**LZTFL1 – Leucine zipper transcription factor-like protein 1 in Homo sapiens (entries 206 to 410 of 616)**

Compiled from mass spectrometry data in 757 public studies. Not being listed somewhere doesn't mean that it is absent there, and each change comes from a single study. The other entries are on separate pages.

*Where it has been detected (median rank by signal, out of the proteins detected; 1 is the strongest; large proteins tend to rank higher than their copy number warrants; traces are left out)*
• colon organoids	rank 2700 of 7500 (1 study)
• MDA-MB-231 cells	rank 2400 of 5700 (21 studies, middle half 2100 to 2700)
• teratoma	rank 1900 of 3400 (1 study)
• HEK293 Flp-In cells	rank 2900 of 8400 (1 study)
• hematopoietic stem cells	rank 1900 of 3500 (1 study)
• OCI cells	rank 1700 of 2900 (1 study)
• colon mucosa	rank 2200 of 4900 (1 study)
• iPSC-derived podocytes	rank 1900 of 3400 (1 study)
• MRC-5 cells (Homo sapiens with Simian adenovirus Y25 with Severe acute respiratory syndrome coronavirus 2)	rank 2500 of 5900 (1 study)
• brainstem	rank 2000 of 4000 (1 study)
• RPTEC/TERT1 cells	rank 2000 of 4000 (1 study)
• cerebellum	rank 2000 of 3700 (3 studies, 2000 to 2300)
• OVSAHO cells	rank 2300 of 5000 (1 study)
• AML cells	rank 2400 of 5700 (3 studies, 1500 to 2700)
• BT-549 cells	rank 2700 of 7000 (3 studies, 1900 to 3100)
• Hs 578T cells	rank 2400 of 5600 (2 studies)
• JHOC-5 cells	rank 2700 of 6900 (2 studies, 2000 to 3400)
• ovarian tumor	rank 2800 of 7300 (3 studies, 2200 to 2900)
• stem cell-derived islets	rank 2200 of 4700 (1 study)
• LS1034 cells	rank 2900 of 7900 (1 study)
• HSB-2 cells	rank 1900 of 3300 (1 study)
• SNU-387 cells	rank 2600 of 6300 (2 studies, 2200 to 3000)
• olfactory mucosa	rank 1900 of 3300 (1 study)
• SK-MEL-147 cells	rank 2900 of 8000 (1 study)
• A2780 cells	rank 2600 of 6100 (4 studies, 1500 to 2800)
• neutrophils	rank 2000 of 3800 (2 studies, 760 to 3300)
• hippocampal graft (Homo sapiens with Mus musculus)	rank 2900 of 7600 (1 study)
• Panc-1 cells	rank 2700 of 6800 (4 studies, 2500 to 3900)
• myoblasts	rank 1900 of 3400 (1 study)
• HK-2 cells (Homo sapiens with Severe acute respiratory syndrome coronavirus 2)	rank 2200 of 4300 (1 study)
• 293T cells	rank 2400 of 5400 (2 studies, 1800 to 3000)
• SH-SY5Y cells	rank 2900 of 7500 (11 studies, middle half 2400 to 3400)
• glioma stem cells	rank 3100 of 8500 (2 studies)
• HEK293 cells	rank 2800 of 6900 (33 studies, middle half 2400 to 3300)
• aortic smooth muscle cells	rank 2400 of 5300 (1 study)
• medulloblastoma	rank 2900 of 7700 (2 studies, 2600 to 3300)
• neurons	rank 2600 of 5800 (1 study)
• DLD-1 cells	rank 3000 of 7800 (4 studies, 960 to 3700)
• PSN1 cells	rank 3200 of 8900 (1 study)
• prostate cancer cells	rank 3300 of 9600 (1 study)
• dermal microvascular endothelial cells	rank 2800 of 6700 (2 studies, 1700 to 3900)
• KCNR cells	rank 3200 of 8700 (1 study)
• myoblasts (Homo sapiens with Zika virus)	rank 2000 of 3300 (1 study)
• pancreatic tumor	rank 3100 of 8200 (2 studies, 2700 to 3600)
• GP2d cells	rank 2700 of 6200 (1 study)
• high-grade glioma	rank 2300 of 4600 (1 study)
• MAST109 cells	rank 3200 of 8700 (1 study)
• THP-1 cells	rank 2700 of 6100 (7 studies, 1800 to 3300)
• pericytes	rank 2800 of 6500 (1 study)
• T47D cells	rank 2600 of 5600 (5 studies, 1300 to 3400)
• pluripotent stem cell-derived neurons	rank 2200 of 4100 (1 study)
• 293T cells (Homo sapiens with Severe acute respiratory syndrome coronavirus 2)	rank 3000 of 7600 (1 study)
• kidney tubules	rank 2400 of 5000 (1 study)
• KM12SM cells	rank 2800 of 6700 (1 study)
• T24 cells	rank 3100 of 7700 (2 studies, 2800 to 3300)
• KMS-34 cells	rank 2400 of 4700 (1 study)
• kidney cortex	rank 2800 of 6200 (1 study)
• pancreatic cancer cell lines	rank 2100 of 3500 (1 study)
• adrenal gland	rank 2900 of 6900 (2 studies)
• WM239A cells	rank 3000 of 7200 (1 study)
• MRC-5 cells	rank 2400 of 4700 (2 studies, 2400 to 2500)
• iPS cells	rank 3000 of 7100 (2 studies)
• A-498 cells	rank 3100 of 7400 (1 study)
• jejunal enteroids	rank 2900 of 6700 (1 study)
• bronchial epithelial cells	rank 2400 of 4600 (2 studies, 1000 to 3800)
• HCT116 cells	rank 2800 of 6000 (23 studies, middle half 1900 to 3200)
• medulla oblongata	rank 1900 of 2900 (1 study)
• dentate gyrus	rank 2500 of 4900 (1 study)
• skin	rank 2200 of 3700 (5 studies, 2000 to 3000)
• iris	rank 1900 of 2800 (1 study)
• H441 cells	rank 3200 of 7700 (2 studies, 2900 to 3400)
• endothelial colony forming cells	rank 3300 of 8300 (1 study)
• BT-20 cells	rank 2800 of 6000 (2 studies, 2000 to 3600)
• MEG-01 cells	rank 3100 of 7300 (2 studies)
• myotubes	rank 2500 of 4800 (1 study)
• skin organoid epidermis	rank 3100 of 7100 (1 study)
• stem cell-derived cardiomyocyte aggregates	rank 2300 of 4000 (1 study)
• white matter	rank 2200 of 3600 (3 studies, 1700 to 2600)
• melanoma	rank 3100 of 7400 (2 studies, 2400 to 3900)
• medulloblastoma tumor	rank 3300 of 8300 (1 study)
• craniopharyngioma	rank 2700 of 5300 (1 study)
• spleen	rank 2100 of 3200 (1 study)
• Huh7 cells	rank 3200 of 7600 (7 studies, 2700 to 4200)
• A549-ACE2 cells (Homo sapiens with Severe acute respiratory syndrome coronavirus 2)	rank 2800 of 5700 (2 studies, 2300 to 3300)
• Kasumi-1 cells	rank 2600 of 5000 (2 studies, 1500 to 3800)
• Caco-2 cells	rank 3100 of 7100 (2 studies, 1300 to 4900)
• perirhinal cortex	rank 2600 of 4900 (1 study)
• HFFF2 cells (Homo sapiens with Human betaherpesvirus 5)	rank 3000 of 6800 (1 study)
• imBMEP-A cells	rank 2200 of 3500 (1 study)
• aortic valve	rank 2300 of 3800 (1 study)
• breast	rank 3000 of 6600 (2 studies, 3000 to 3100)
• SK-N-BE(2) cells	rank 3200 of 7600 (1 study)
• Flp-In T-REx 293 cells	rank 3400 of 8300 (1 study)
• cancer-associated fibroblasts	rank 3100 of 6700 (2 studies, 3000 to 3100)
• RPMI-8226 cells	rank 2900 of 6200 (2 studies, 2500 to 3400)
• KURAMOCHI cells	rank 2700 of 5100 (1 study)
• right atrium	rank 2700 of 5200 (1 study)
• keratinocytes	rank 2500 of 4500 (2 studies, 2200 to 2800)
• MCF-7 cells	rank 3200 of 7400 (13 studies, middle half 2400 to 4900)
• colon submucosa/wall	rank 2100 of 3000 (1 study)
• brain microvascular endothelial cells	rank 3000 of 6500 (2 studies, 2700 to 3400)
• BeWo b30 cells	rank 2400 of 4000 (1 study)
• MD55A3 cells	rank 3300 of 7700 (1 study)
• entorhinal cortex	rank 2600 of 4800 (1 study)
• KYSE-270 cells	rank 3400 of 8300 (1 study)
• MOLM-13 cells	rank 2900 of 5800 (3 studies, 1200 to 3000)
• iPSC-derived microglia	rank 3100 of 6700 (2 studies, 2600 to 3600)
• HUVEC-CS cells	rank 2900 of 5900 (1 study)
• transplanted colon organoids	rank 2600 of 4700 (1 study)
• HGEK-16 gingival keratinocytes (Homo sapiens with Aggregatibacter actinomycetemcomitans)	rank 2200 of 3300 (1 study)
• NIH:OVCAR-3 cells	rank 2700 of 4900 (1 study)
• cultured cancer cells	rank 3500 of 8300 (1 study)
• colorectal tumor	rank 3400 of 8000 (2 studies, 2700 to 4200)
• peripheral blood leukocytes	rank 2400 of 4100 (1 study)
• iPSC-derived cardioids	rank 2600 of 4600 (1 study)
• HBEC3-KT cells	rank 2600 of 4600 (1 study)
• kidney tubular epithelial cells	rank 3700 of 9200 (1 study)
• pancreatic stellate cells	rank 2500 of 4200 (1 study)
• epidermis of skin equivalent	rank 2300 of 3700 (1 study)
• enteroids	rank 3100 of 6300 (1 study)
• patient-derived tumoroids	rank 3200 of 6600 (1 study)
• peripheral blood mononuclear cells	rank 3100 of 6300 (3 studies, 2600 to 3800)
• LUHMES cells	rank 2700 of 4700 (2 studies, 2400 to 2900)
• A549-ACE2 cells	rank 2900 of 5700 (2 studies, 2300 to 3600)
• SiHa cells (Homo sapiens with Human papillomavirus type 16)	rank 2400 of 3900 (1 study)
• lung tumor	rank 3200 of 6600 (3 studies, 2600 to 4100)
• 1BR3-hTERT cells	rank 3400 of 7400 (1 study)
• dermal fibroblasts	rank 3000 of 5800 (7 studies, 1600 to 3400)
• HGEK-16 gingival keratinocytes (Homo sapiens with Aggregatibacter aphrophilus with Aggregatibacter actinomycetemcomitans)	rank 2300 of 3300 (1 study)
• MelJuso cells	rank 2300 of 3400 (1 study)
• HGEK-16 gingival keratinocytes (Homo sapiens with Aggregatibacter aphrophilus)	rank 2300 of 3300 (1 study)
• liver	rank 2900 of 5400 (6 studies, 2400 to 3700)
• exocrine pancreas parenchyma	rank 3000 of 5900 (1 study)
• limbal epithelial stem cells	rank 2500 of 4100 (1 study)
• esophagus	rank 3100 of 6000 (1 study)
• CA1 region of hippocampus	rank 2900 of 5300 (1 study)
• NLF cells	rank 2400 of 3600 (1 study)
• RCC4 cells	rank 3200 of 6300 (1 study)
• AC16 cells (Homo sapiens with Severe acute respiratory syndrome coronavirus 2)	rank 2600 of 4400 (1 study)
• ECRF24 cells	rank 2300 of 3300 (1 study)
• SIG-M5 cells	rank 3000 of 5800 (1 study)
• ovarian carcinoma	rank 2600 of 4400 (1 study)
• temporal lobe	rank 2400 of 3800 (1 study)
• pancreatic islets	rank 2700 of 4700 (3 studies, 2400 to 2800)
• exocrine pancreas	rank 3000 of 5800 (2 studies, 2700 to 3400)
• MCF10A cells	rank 3400 of 7400 (3 studies, 3200 to 3500)
• valve interstitial cells	rank 3500 of 7600 (1 study)
• endothelial cells	rank 2700 of 4300 (1 study)
• LNCaP cells	rank 3200 of 6400 (4 studies, 2700 to 3900)
• iPSC-derived myoblasts	rank 3100 of 5700 (1 study)
• PNT1A cells	rank 2900 of 5300 (1 study)
• LGG275 astrocytoma cells	rank 3000 of 5300 (1 study)
• HUVEC	rank 3700 of 8500 (3 studies, 2400 to 4200)
• SaOS-2 cells	rank 3400 of 7000 (1 study)
• T-REx-293 cells	rank 3400 of 7100 (2 studies, 3200 to 3600)
• prostate cancer organoids	rank 3400 of 7100 (1 study)
• liver metastasis	rank 3400 of 7000 (1 study)
• colon	rank 3100 of 5800 (2 studies, 2900 to 3400)
• HL-60 cells	rank 3100 of 5500 (4 studies, 1400 to 3600)
• dermal lymphatic endothelial cells	rank 2800 of 4600 (1 study)
• Capan-2 cells	rank 2900 of 4900 (1 study)
• naive T cells	rank 3000 of 5400 (1 study)
• ML-2 cells	rank 3200 of 5800 (1 study)
• gastric cancer cell lines	rank 3600 of 7500 (1 study)
• AsPC-1 cells	rank 3400 of 6700 (1 study)
• A549-hACE2 cells (Homo sapiens with Severe acute respiratory syndrome coronavirus 2)	rank 3400 of 6700 (1 study)
• Merkel cell carcinoma xenograft tumor (Homo sapiens with Mus musculus)	rank 4300 of 11000 (1 study)
• A549-hACE2 cells	rank 3400 of 6700 (1 study)
• OCI-AML5 cells	rank 3200 of 5900 (1 study)
• dental pulp stem cells	rank 2800 of 4400 (1 study)
• urothelial cells	rank 3700 of 7500 (1 study)
• aortic endothelial cells	rank 3300 of 6100 (2 studies, 2200 to 4400)
• TEX cells	rank 3500 of 6800 (1 study)
• memory T cells	rank 3200 of 5500 (1 study)
• NB1 cells	rank 3900 of 8300 (2 studies, 3300 to 4400)
• iPSC-derived macrophages	rank 3600 of 7200 (2 studies, 2400 to 4900)
• urinary bladder	rank 2900 of 4600 (1 study)
• blood platelets	rank 2700 of 4100 (1 study)
• intestinal epithelial cell monolayers	rank 3200 of 5500 (1 study)
• A549 cells (Homo sapiens with Simian adenovirus Y25 with Severe acute respiratory syndrome coronavirus 2)	rank 3400 of 6400 (1 study)
• Calu-3 cells (Homo sapiens with Severe acute respiratory syndrome coronavirus 2)	rank 3700 of 7400 (3 studies, 3500 to 5100)
• blood neutrophils	rank 3000 of 5000 (1 study)
• germinal vesicle oocytes	rank 3300 of 6000 (1 study)
• liver sinusoidal endothelial cells	rank 3600 of 6800 (1 study)
• lung microvascular endothelial cells	rank 2900 of 4600 (1 study)
• primary hepatocytes	rank 3200 of 5400 (2 studies, 2600 to 3700)
• THP-1 macrophages	rank 3200 of 5600 (4 studies, 2000 to 3800)
• urothelial cells (Homo sapiens with BK polyomavirus)	rank 3800 of 7500 (1 study)
• TT cells	rank 3900 of 8100 (1 study)
• PLB-985 cells	rank 3400 of 5900 (1 study)
• PL-21 cells	rank 3300 of 5700 (1 study)
• Huh7 cells (Homo sapiens with Severe acute respiratory syndrome coronavirus 2)	rank 3400 of 5900 (2 studies, 2700 to 4000)
• 2-cell embryo	rank 3400 of 6100 (1 study)
• HT-1080 cells	rank 4000 of 8200 (3 studies, 3000 to 4100)
• Hep3B2.1-7 cells	rank 3600 of 6600 (1 study)
• A549 cells	rank 3800 of 7400 (16 studies, middle half 3300 to 4100)
• ES-2 cells	rank 3100 of 4800 (1 study)
• JeKo-1 cells	rank 3300 of 5500 (1 study)
• NT2-D1 cells	rank 3100 of 4800 (1 study)
• cardiac endothelial cells	rank 4100 of 8400 (1 study)
• LP-1 cells	rank 4100 of 8100 (1 study)
• TIG-3 cells	rank 3700 of 6700 (1 study)
• SUM159PT cells	rank 3500 of 6000 (4 studies, 2700 to 4100)
• ERα-CALUX cells	rank 3100 of 4700 (1 study)
• ME-1 cells	rank 3400 of 5800 (1 study)